## PI 18:0_20:4;O

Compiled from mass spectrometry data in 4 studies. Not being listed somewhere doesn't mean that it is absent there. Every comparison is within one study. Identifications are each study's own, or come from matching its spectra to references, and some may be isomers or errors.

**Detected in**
• A549 cells (Homo sapiens) | 1 study
• A549 cells (Homo sapiens with Rickettsia parkeri) | 1 study
• MDA-MB-231 cells (Homo sapiens) | 1 study
• liver (Mus musculus) | 1 study

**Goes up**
• 1 µM RSL3 vs DMSO, 2 h [human MDA-MB-231 breast cancer cells]: 2.1x (n=5)
• 10 µM RSL3 vs DMSO, 2 h [human MDA-MB-231 breast cancer cells]: 2.5x (n=6)
• 1 µM RSL3 vs DMSO, 2 h, in control shRNA cells [human MDA-MB-231 breast cancer cells]: 2.7x (n=3)
• 10 µM RSL3 vs DMSO, 2 h, in control shRNA cells [human MDA-MB-231 breast cancer cells]: 2.3x (n=3)
• 1 µM RSL3 (2 h) vs DMSO [human MDA-MB-231 breast cancer cells]: 3x (n=6)
• 1 µM compound 1 (2 h) vs DMSO [human MDA-MB-231 breast cancer cells]: 4.7x (n=3)
• 3 µM compound 1 (2 h) vs DMSO [human MDA-MB-231 breast cancer cells]: 7x (n=3)
• 10 µM compound 1 (2 h) vs DMSO [human MDA-MB-231 breast cancer cells]: 9.2x (n=3); this study has 3 more such comparisons

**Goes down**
• Zeb1 knockdown vs control shRNA, DMSO, 2 h [human MDA-MB-231 breast cancer cells]: 5.7x (n=3)
• Zeb1 knockdown vs control shRNA, 1 µM RSL3, 2 h [human MDA-MB-231 breast cancer cells]: 16x (n=3)
• RSL3 plus ferrostatin-1 vs RSL3 alone, 1 µM RSL3 for 2 h [human MDA-MB-231 breast cancer cells]: 3.6x (n=3)